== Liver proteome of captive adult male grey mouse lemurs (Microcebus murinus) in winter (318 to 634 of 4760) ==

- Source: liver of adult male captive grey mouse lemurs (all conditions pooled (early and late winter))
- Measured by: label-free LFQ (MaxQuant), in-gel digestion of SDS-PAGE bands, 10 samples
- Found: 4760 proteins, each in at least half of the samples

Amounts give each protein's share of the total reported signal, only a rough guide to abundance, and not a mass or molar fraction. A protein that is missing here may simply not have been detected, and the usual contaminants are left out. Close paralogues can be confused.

Rank	Gene or accession	Protein name	Abundance (%)
318	XP_012635997.1	homogentisate 1,2-dioxygenase isoform X1	0.058
319	XP_012639095.1	fibrinogen alpha chain	0.058
320	XP_012625683.1	60S ribosomal protein L14	0.057
321	XP_012596089.1	14-3-3 protein epsilon isoform X1	0.057
322	XP_012625931.1	phosphoenolpyruvate carboxykinase, cytosolic	0.057
323	XP_012634529.2	ES1 protein homolog, mitochondrial	0.057
324	XP_012613998.1	mitochondrial ornithine transporter 1	0.057
325	XP_012605682.1	60S ribosomal protein L28	0.057
326	XP_012611945.1	60S acidic ribosomal protein P0	0.057
327	XP_012627021.1	inter-alpha-trypsin inhibitor heavy chain H4 isoform X1	0.057
328	XP_012624200.1	OCIA domain-containing protein 2 isoform X1	0.057
329	XP_012612017.1	3-hydroxyanthranilate 3,4-dioxygenase	0.056
330	XP_012623799.1	60S acidic ribosomal protein P1	0.055
331	XP_012624329.1	delta-aminolevulinic acid dehydratase	0.055
332	XP_012601247.1	ATP synthase subunit delta, mitochondrial	0.055
333	XP_012605665.1	sepiapterin reductase	0.055
334	XP_012637462.1	60S ribosomal protein L7a	0.054
335	XP_012630484.1	cytochrome c oxidase subunit 6B1	0.054
336	YP_009192252.1	cytochrome c oxidase subunit II (mitochondrion)	0.054
337	XP_012644817.1	pyruvate dehydrogenase E1 component subunit beta, mitochondrial	0.054
338	XP_012593628.2	C-1-tetrahydrofolate synthase, cytoplasmic-like	0.054
339	XP_012638589.1	NADH dehydrogenase [ubiquinone] 1 alpha subcomplex subunit 9, mitochondrial	0.054
340	XP_012639094.1	fibrinogen gamma chain isoform X2	0.052
341	XP_012644117.2	NADH dehydrogenase [ubiquinone] iron-sulfur protein 3, mitochondrial	0.052
342	XP_012616944.1	calmodulin	0.052
343	XP_012634041.1	ADP-ribosylation factor 1	0.051
344	XP_020144567.1	phosphoglucomutase-1-like	0.051
345	XP_012634879.1	profilin-1	0.051
346	XP_012645399.1	calnexin isoform X3	0.051
347	XP_012592202.1	thioredoxin	0.051
348	XP_012607310.1	propionyl-CoA carboxylase alpha chain, mitochondrial isoform X2	0.051
349	XP_012605739.1	long-chain-fatty-acid--CoA ligase 4 isoform X1	0.051
350	XP_012612110.1	cytochrome c oxidase subunit 7A-related protein, mitochondrial	0.05
351	XP_012615120.1	acetyl-CoA acetyltransferase, cytosolic isoform X2	0.05
352	XP_012632711.1	40S ribosomal protein S20-like	0.05
353	XP_012623104.1	4-hydroxy-2-oxoglutarate aldolase, mitochondrial isoform X1	0.05
354	XP_012595919.1	60S ribosomal protein L31 isoform X2	0.05
355	XP_012601493.1	dihydrolipoyl dehydrogenase, mitochondrial	0.05
356	XP_012630714.1	ubiquitin-conjugating enzyme E2 N	0.05
357	XP_012624332.1	haloacid dehalogenase-like hydrolase domain-containing protein 3	0.05
358	XP_020137345.1	6-phosphogluconate dehydrogenase, decarboxylating	0.05
359	XP_012604006.2	succinate--CoA ligase	0.049
360	XP_020137468.1	ATP synthase subunit e, mitochondrial	0.049
361	XP_012638288.1	ceruloplasmin isoform X3	0.049
362	XP_012612657.1	translocon-associated protein subunit delta isoform X2	0.049
363	XP_012635872.1	60S ribosomal protein L35a	0.049
364	XP_020143139.1	retinol dehydrogenase 7-like isoform X2	0.049
365	XP_020143235.1	alpha-2-macroglobulin-like	0.049
366	XP_012621270.1		0.049
367	XP_012643151.1	aflatoxin B1 aldehyde reductase member 2	0.049
368	XP_012627093.1	long-chain-fatty-acid--CoA ligase 5 isoform X5	0.049
369	XP_012590815.1	60S ribosomal protein L21	0.049
370	XP_012606725.1	fumarate hydratase, mitochondrial	0.048
371	XP_012614988.1	destrin	0.048
372	XP_020145839.1	adenylate kinase 2, mitochondrial isoform X3	0.048
373	XP_012614397.1	elongation factor Tu, mitochondrial	0.047
374	XP_012644106.1	mitochondrial carrier homolog 2	0.047
375	XP_012634534.1	cystatin-B	0.047
376	XP_012611020.1	voltage-dependent anion-selective channel protein 2 isoform X2	0.047
377	XP_012624379.1	hydroxysteroid dehydrogenase-like protein 2 isoform X1	0.047
378	XP_012592279.1	protein NipSnap homolog 3A	0.047
379	XP_012646377.1	60S ribosomal protein L5 isoform X1	0.046
380	XP_020135872.1	mesencephalic astrocyte-derived neurotrophic factor	0.046
381	XP_012631738.1	carnitine O-palmitoyltransferase 2, mitochondrial	0.046
382	XP_012644898.1	mitochondrial dicarboxylate carrier	0.046
383	XP_012594933.1	aldehyde dehydrogenase family 8 member A1	0.046
384	XP_012636003.1	NADH dehydrogenase [ubiquinone] 1 beta subcomplex subunit 4	0.046
385	XP_012632489.1	serine hydroxymethyltransferase, mitochondrial	0.046
386	XP_012592988.1	dihydropteridine reductase	0.046
387	XP_012609692.1	17-beta-hydroxysteroid dehydrogenase type 6	0.045
388	XP_012598744.1	estradiol 17-beta-dehydrogenase 2	0.045
389	XP_012634146.1	60S ribosomal protein L38	0.045
390	XP_012598568.1	oxygen-dependent coproporphyrinogen-III oxidase, mitochondrial	0.045
391	XP_012599079.1	enoyl-CoA delta isomerase 1, mitochondrial	0.045
392	XP_012631574.1	UMP-CMP kinase	0.044
393	XP_012610420.1	dolichyl-diphosphooligosaccharide--protein glycosyltransferase subunit 2 isoform X3	0.044
394	XP_012632057.1	tricarboxylate transport protein, mitochondrial	0.044
395	XP_012600753.1	4-trimethylaminobutyraldehyde dehydrogenase	0.044
396	XP_012627189.1	ras-related protein Rab-14	0.044
397	XP_020144831.1	fructose-1,6-bisphosphatase 1-like	0.044
398	XP_012616033.1	actin-related protein 2/3 complex subunit 4	0.044
399	XP_012619118.1	ADP/ATP translocase 3	0.043
400	XP_012634294.1	galactokinase	0.043
401	XP_012594599.1	eukaryotic translation initiation factor 3 subunit A	0.043
402	XP_012609756.1	60S ribosomal protein L13a isoform X1	0.043
403	XP_012616662.2	apolipoprotein B-100	0.043
404	XP_012621562.1	retinol-binding protein 4	0.043
405	XP_012615427.1	60S ribosomal protein L8	0.042
406	XP_020142231.1	NADH dehydrogenase [ubiquinone] 1 subunit C2	0.042
407	XP_012617916.1	40S ribosomal protein S24 isoform X2	0.042
408	XP_012637868.1	cullin-associated NEDD8-dissociated protein 1 isoform X1	0.042
409	XP_012613492.1	ADP-ribosylation factor 6	0.042
410	XP_012614480.1	ATP synthase subunit f, mitochondrial	0.041
411	XP_012613788.1	NADH dehydrogenase [ubiquinone] 1 beta subcomplex subunit 7	0.041
412	XP_012617495.1	14-3-3 protein zeta/delta	0.041
413	XP_012595442.1	fatty acid-binding protein, adipocyte-like	0.041
414	XP_012607441.1	tripeptidyl-peptidase 2 isoform X2	0.041
415	XP_020144523.1	cytochrome c oxidase subunit 6C	0.041
416	XP_012626168.1	glutathione S-transferase omega-1	0.041
417	XP_012610223.1	acetyl-coenzyme A synthetase, cytoplasmic isoform X3	0.041
418	XP_012611862.1	xylulose kinase	0.041
419	XP_012643683.1	NADH dehydrogenase [ubiquinone] 1 beta subcomplex subunit 9 isoform X1	0.04
420	XP_012640125.1	pyruvate dehydrogenase E1 component subunit alpha, somatic form, mitochondrial	0.04
421	XP_020143399.1	NADH-cytochrome b5 reductase 3 isoform X2	0.04
422	XP_012596677.2	rab GDP dissociation inhibitor beta isoform X1	0.04
423	XP_012642573.1	thiosulfate sulfurtransferase isoform X1	0.04
424	XP_012628352.1	proteasome subunit alpha type-7	0.04
425	XP_012609642.1	putative L-aspartate dehydrogenase	0.04
426	XP_012622267.1	dihydrofolate reductase	0.04
427	XP_020143155.1	40S ribosomal protein S26	0.039
428	XP_012612132.1	short-chain specific acyl-CoA dehydrogenase, mitochondrial isoform X1	0.039
429	XP_012592666.1	5-hydroxyisourate hydrolase-like isoform X1	0.039
430	XP_012617021.1	bile salt sulfotransferase	0.039
431	XP_012618055.1	pterin-4-alpha-carbinolamine dehydratase	0.039
432	XP_012599011.1	acylpyruvase FAHD1, mitochondrial	0.039
433	XP_012601980.2	high mobility group protein B1	0.039
434	XP_012597146.1	60S ribosomal protein L3	0.039
435	XP_020139246.1	glutathione S-transferase Mu 2-like	0.039
436	XP_012603379.1	serine hydroxymethyltransferase, cytosolic isoform X1	0.039
437	XP_012639676.2	annexin A5	0.039
438	XP_012629873.2	heme-binding protein 1	0.038
439	XP_012620619.1	dimethylaniline monooxygenase	0.038
440	XP_012631791.1	40S ribosomal protein S8	0.038
441	XP_012591256.1	ATP-dependent RNA helicase A isoform X1	0.038
442	XP_012644777.1	filamin-B isoform X3	0.038
443	XP_012622287.1	inhibitor of carbonic anhydrase-like	0.038
444	XP_012645214.1	acyl-CoA synthetase family member 2, mitochondrial isoform X1	0.038
445	XP_012591023.1	mitochondrial amidoxime reducing component 2	0.038
446	XP_012626124.1	glucosamine 6-phosphate N-acetyltransferase	0.038
447	XP_012628266.1	cytochrome b-c1 complex subunit 7 isoform X1	0.038
448	XP_012614517.1	NADPH--cytochrome P450 reductase	0.037
449	XP_012614067.1	60S ribosomal protein L4	0.037
450	XP_012615342.1	vinculin isoform X2	0.037
451	XP_020139146.1	urocanate hydratase-like	0.037
452	XP_012632919.1	ethylmalonyl-CoA decarboxylase isoform X2	0.036
453	XP_020139135.1	dolichyl-diphosphooligosaccharide--protein glycosyltransferase subunit 1, partial	0.036
454	XP_012591962.1	proteasome subunit alpha type-6 isoform X1	0.036
455	XP_012627627.1	phytanoyl-CoA dioxygenase domain-containing protein 1 isoform X1	0.036
456	XP_012619362.1	SEC14-like protein 2	0.036
457	XP_012624045.1	succinate dehydrogenase cytochrome b560 subunit, mitochondrial	0.036
458	XP_012599454.1	cathepsin D	0.036
459	XP_020138788.1	ras-related protein Rab-7a	0.036
460	XP_012612855.1	NADH dehydrogenase [ubiquinone] flavoprotein 1, mitochondrial	0.035
461	XP_012622323.1	acyl-CoA dehydrogenase family member 11 isoform X1	0.035
462	XP_020140855.1	protein transport protein Sec31A	0.035
463	XP_012609216.1	vimentin	0.035
464	XP_012618821.1	cysteine sulfinic acid decarboxylase isoform X1	0.035
465	XP_012628841.1	3-hydroxyisobutyrate dehydrogenase, mitochondrial	0.035
466	XP_012604640.1	transgelin-2	0.035
467	XP_012640759.1	60S ribosomal protein L32	0.035
468	XP_012605036.1	dihydrolipoyllysine-residue acetyltransferase component of pyruvate dehydrogenase complex, mitochondrial	0.035
469	XP_012643675.1	ketohexokinase isoform X2	0.035
470	XP_012643243.1	medium-chain specific acyl-CoA dehydrogenase, mitochondrial	0.035
471	XP_012634437.2	protein disulfide-isomerase A6	0.035
472	XP_012624681.1	perilipin-3 isoform X1	0.035
473	XP_012639096.1	fibrinogen beta chain	0.034
474	XP_012591537.2	acyl-coenzyme A synthetase ACSM5, mitochondrial	0.034
475	XP_012624417.1	bile acid-CoA:amino acid N-acyltransferase isoform X1	0.034
476	XP_012599142.1	periplakin isoform X1	0.034
477	XP_012627331.1	60S ribosomal protein L35	0.034
478	XP_012621694.1	60S ribosomal protein L34	0.034
479	XP_012630707.1	early endosome antigen 1 isoform X2	0.034
480	XP_020143704.1	UDP-glucuronosyltransferase 1-6-like isoform X2	0.034
481	XP_012601179.1	40S ribosomal protein S15	0.034
482	XP_012625646.1	40S ribosomal protein SA	0.034
483	XP_012605445.1	UDP-glucose:glycoprotein glucosyltransferase 1	0.033
484	XP_020145571.1	peroxisomal multifunctional enzyme type 2-like	0.033
485	XP_012631636.1	eukaryotic initiation factor 4A-I	0.033
486	XP_012611402.1	liver carboxylesterase 1-like isoform X2	0.033
487	XP_020138441.1	liver carboxylesterase 1-like isoform X2	0.033
488	XP_012623544.1	glutathione S-transferase kappa 1	0.033
489	XP_012621873.1	isovaleryl-CoA dehydrogenase, mitochondrial isoform X1	0.033
490	XP_012599200.2	transcription elongation factor B polypeptide 2	0.033
491	XP_012623226.1	lamin	0.033
492	XP_012629572.1	NADH dehydrogenase [ubiquinone] iron-sulfur protein 6, mitochondrial	0.032
493	XP_020145854.1	60S ribosomal protein L15	0.032
494	XP_012620236.1	hypoxanthine-guanine phosphoribosyltransferase	0.032
495	XP_012633774.1	DNA damage-binding protein 1	0.032
496	XP_020139915.1	complement factor H	0.032
497	XP_012641409.1	UDP-glucuronosyltransferase 2B17-like	0.032
498	XP_012614506.1	cytochrome P450 3A4-like	0.032
499	XP_020145941.1	von Willebrand factor A domain-containing protein 8	0.032
500	XP_012637926.1	pseudouridine-5-phosphatase	0.032
501	XP_012646746.1	arylacetamide deacetylase	0.032
502	XP_012597786.2	cocaine esterase	0.032
503	XP_012626669.1	mitochondrial carnitine/acylcarnitine carrier protein	0.032
504	XP_012602448.1	cytochrome P450 2E1	0.031
505	XP_012643088.1	quinone oxidoreductase	0.031
506	XP_012593257.1	peroxisomal 2,4-dienoyl-CoA reductase isoform X1	0.031
507	XP_012621247.1	ubiquitin-conjugating enzyme E2 L3	0.031
508	XP_012643823.1	xanthine dehydrogenase/oxidase	0.031
509	XP_012618612.2	1,2-dihydroxy-3-keto-5-methylthiopentene dioxygenase, partial	0.031
510	XP_012617096.1	NADH dehydrogenase [ubiquinone] 1 alpha subcomplex subunit 11	0.031
511	XP_020141997.1	NADH dehydrogenase [ubiquinone] 1 beta subcomplex subunit 5, mitochondrial	0.031
512	XP_012643118.1	dolichyl-diphosphooligosaccharide--protein glycosyltransferase 48 kDa subunit	0.031
513	XP_012618290.1	CDGSH iron-sulfur domain-containing protein 1 isoform X1	0.031
514	XP_012591541.1	acyl-coenzyme A synthetase ACSM2B, mitochondrial-like isoform X2	0.03
515	XP_020136186.1	cytochrome P450 2C18-like	0.03
516	XP_012638001.2	proteasome subunit beta type-1	0.03
517	XP_012623188.1	T-complex protein 1 subunit gamma isoform X1	0.03
518	XP_012601259.1	guanidinoacetate N-methyltransferase	0.03
519	XP_012635125.1	60S ribosomal protein L24	0.03
520	XP_012596424.1	proteasome subunit alpha type-2	0.03
521	XP_012636175.1	coatomer subunit beta	0.03
522	XP_012630772.1	histidine ammonia-lyase	0.03
523	XP_020143298.1	translocator protein	0.029
524	XP_020139660.1	isopentenyl-diphosphate Delta-isomerase 1 isoform X1	0.029
525	XP_012604741.1	beta-ureidopropionase	0.029
526	XP_012592349.1	26S proteasome non-ATPase regulatory subunit 2	0.029
527	XP_012616311.1	glutathione S-transferase A3-like	0.029
528	XP_012624027.1	NADH dehydrogenase [ubiquinone] iron-sulfur protein 2, mitochondrial	0.029
529	XP_020139759.1	aldo-keto reductase family 1 member C3 homolog	0.029
530	XP_012643215.1	propionyl-CoA carboxylase beta chain, mitochondrial	0.029
531	XP_020135728.1	uncharacterized protein LOC105858276	0.029
532	XP_020140182.1	alcohol dehydrogenase 1C-like	0.029
533	XP_012642341.1	fumarylacetoacetate hydrolase domain-containing protein 2A isoform X2	0.029
534	XP_012593057.1	WD repeat-containing protein 1	0.029
535	XP_020143328.1	ATP synthase subunit beta, mitochondrial-like	0.029
536	XP_012616313.1	methylmalonyl-CoA mutase, mitochondrial isoform X1	0.029
537	XP_012617069.2	lon protease homolog, mitochondrial	0.029
538	XP_012603894.2	60S ribosomal protein L6	0.028
539	XP_012614656.1	14-3-3 protein gamma	0.028
540	XP_012636095.1	14-3-3 protein beta/alpha	0.028
541	XP_012594350.1	elongation factor 1-beta	0.028
542	XP_012607029.1	proteasome subunit alpha type-5	0.028
543	XP_012612420.1	nucleophosmin isoform X1	0.028
544	XP_020136034.1	inorganic pyrophosphatase	0.028
545	XP_012598994.1	hydroxyacylglutathione hydrolase, mitochondrial isoform X1	0.028
546	XP_012603413.1	fatty aldehyde dehydrogenase isoform X1	0.027
547	XP_012646261.1	ras-related protein Rab-11B isoform X2	0.027
548	XP_012608574.1	sorting nexin-3 isoform X1	0.027
549	XP_012637193.1	corticosteroid 11-beta-dehydrogenase isozyme 1	0.027
550	XP_012624047.1	heat shock 70 kDa protein 6	0.027
551	XP_012591151.1	6-phosphogluconolactonase	0.027
552	XP_012609511.1	amine oxidase [flavin-containing] A isoform X1	0.027
553	XP_012634739.2	collagen alpha-3(VI) chain-like, partial	0.027
554	XP_012619206.1	receptor expression-enhancing protein 5	0.027
555	XP_012605953.2	hydroxymethylglutaryl-CoA lyase, mitochondrial isoform X1	0.027
556	XP_012642001.1	hemopexin	0.027
557	XP_012618834.1	2-oxoglutarate dehydrogenase, mitochondrial isoform X2	0.027
558	XP_012616450.2	UDP-glucuronosyltransferase 2B31-like	0.026
559	XP_012645886.1	glutaryl-CoA dehydrogenase, mitochondrial isoform X1	0.026
560	XP_012629536.1	40S ribosomal protein S20	0.026
561	XP_012591212.2	adenylyl cyclase-associated protein 1 isoform X1	0.026
562	XP_012607297.1	NADH dehydrogenase [ubiquinone] 1 alpha subcomplex subunit 5	0.026
563	XP_012607797.1	serum amyloid P-component	0.026
564	XP_020135717.1	acyl-coenzyme A thioesterase 13 isoform X1	0.026
565	XP_020136341.1	short/branched chain specific acyl-CoA dehydrogenase, mitochondrial isoform X1	0.026
566	XP_020137836.1	NADH dehydrogenase [ubiquinone] flavoprotein 2, mitochondrial	0.026
567	XP_012622513.2	protein transport protein Sec23A	0.026
568	XP_012638944.1	grpE protein homolog 1, mitochondrial	0.025
569	XP_012597831.1	cytochrome b5 type B isoform X3	0.025
570	XP_020141700.1	cytoplasmic dynein 1 heavy chain 1	0.025
571	XP_020143654.1	NADH dehydrogenase [ubiquinone] 1 alpha subcomplex subunit 10, mitochondrial	0.025
572	XP_012623278.1	farnesyl pyrophosphate synthase isoform X1	0.025
573	XP_012612384.1	histone H3.3-like	0.025
574	XP_012615092.1	plasminogen	0.025
575	XP_012612546.1	serum paraoxonase/arylesterase 1	0.025
576	XP_012632256.1	mitochondrial pyruvate carrier 1 isoform X1	0.025
577	XP_020141266.1	ectonucleoside triphosphate diphosphohydrolase 5 isoform X1	0.025
578	XP_012633377.1	peptidyl-prolyl cis-trans isomerase FKBP2 isoform X1	0.025
579	XP_012636173.1	proteasome subunit alpha type-1 isoform X1	0.025
580	XP_020145515.1	histone H2A.V	0.025
581	XP_012646585.1	T-complex protein 1 subunit epsilon	0.025
582	XP_012621160.1	phytanoyl-CoA dioxygenase, peroxisomal	0.025
583	XP_012596674.1	1,5-anhydro-D-fructose reductase isoform X1	0.024
584	XP_012616897.1	small nuclear ribonucleoprotein Sm D2	0.024
585	XP_012643077.1	phosphate carrier protein, mitochondrial isoform X2	0.024
586	XP_012644172.1	T-complex protein 1 subunit beta	0.024
587	XP_012597567.1	dihydrolipoyllysine-residue succinyltransferase component of 2-oxoglutarate dehydrogenase complex, mitochondrial	0.024
588	XP_012609606.1	prostaglandin E synthase 3 isoform X2	0.024
589	XP_012591032.1	glutamine synthetase	0.024
590	XP_020144306.1	epiplakin	0.024
591	XP_012640626.1	peroxisomal trans-2-enoyl-CoA reductase	0.024
592	XP_012645104.1	histidine-rich glycoprotein	0.024
593	XP_012612877.1	NADH dehydrogenase [ubiquinone] iron-sulfur protein 8, mitochondrial isoform X1	0.024
594	XP_012624136.1	cell division control protein 42 homolog isoform X1	0.024
595	XP_012613019.1	dipeptidyl peptidase 3 isoform X2	0.024
596	XP_020138224.1	voltage-dependent anion-selective channel protein 3 isoform X2	0.024
597	XP_012619861.1	NADH dehydrogenase [ubiquinone] 1 beta subcomplex subunit 6	0.024
598	XP_012609221.1	citrate synthase, mitochondrial	0.023
599	XP_020138989.1	60S ribosomal protein L18	0.023
600	XP_012605602.1	poly(rC)-binding protein 1	0.023
601	XP_012601445.1	small nuclear ribonucleoprotein Sm D1 isoform X1	0.023
602	XP_012625169.1	40S ribosomal protein S6	0.023
603	XP_012645107.1	alpha-2-HS-glycoprotein	0.023
604	XP_012645212.1	leucine-rich repeat-containing protein 59	0.023
605	XP_012630768.1	probable imidazolonepropionase	0.023
606	XP_012614778.1	eukaryotic translation initiation factor 3 subunit B	0.023
607	XP_012597764.1	putative 2-oxo-4-hydroxy-4-carboxy-5-ureidoimidazoline decarboxylase isoform X1	0.023
608	XP_012634877.1	mitochondrial 2-oxoglutarate/malate carrier protein isoform X1	0.023
609	XP_012600333.1	PCTP-like protein	0.023
610	XP_020140767.1	filamin-A isoform X3	0.023
611	XP_012619787.1	heterogeneous nuclear ribonucleoprotein A1 isoform X2	0.023
612	XP_012599221.1	heat shock protein 75 kDa, mitochondrial	0.023
613	XP_012604588.1	coatomer subunit beta	0.023
614	XP_012621406.1	proteasome subunit beta type-3	0.023
615	XP_012597718.1	transmembrane emp24 domain-containing protein 10	0.023
616	XP_012619931.1	T-complex protein 1 subunit theta isoform X2	0.022
617	XP_012601258.1	NADH dehydrogenase [ubiquinone] iron-sulfur protein 7, mitochondrial isoform X4	0.022
618	XP_012628364.1	40S ribosomal protein S21	0.022
619	XP_012623867.1	valacyclovir hydrolase isoform X2	0.022
620	XP_012604840.1	26S proteasome non-ATPase regulatory subunit 1	0.022
621	XP_012600615.1	dipeptidyl peptidase 1 isoform X1	0.022
622	XP_012624705.2	perilipin-4 isoform X1	0.022
623	XP_012599989.1	thyroid hormone-inducible hepatic protein isoform X4	0.022
624	XP_012620698.1	proteasome subunit beta type-2 isoform X1	0.022
625	XP_020143703.1	UDP-glucuronosyltransferase 1-1-like isoform X1	0.022
626	XP_012611774.1	T-complex protein 1 subunit eta isoform X1	0.022
627	XP_012617085.1	60S ribosomal protein L36	0.022
628	XP_012637770.1	actin-related protein 2/3 complex subunit 3	0.022
629	XP_012637292.1	ATP-dependent RNA helicase DDX3X isoform X5	0.022
630	XP_012618725.2	ras GTPase-activating-like protein IQGAP1 isoform X1	0.022
631	XP_012602599.1	isoleucine--tRNA ligase, cytoplasmic	0.022
632	XP_012623040.1	proteasome subunit beta type-4	0.022
633	XP_012601885.1	nicotinamide phosphoribosyltransferase	0.022
634	XP_012644745.1	ADP-ribosylation factor 4 isoform X2	0.021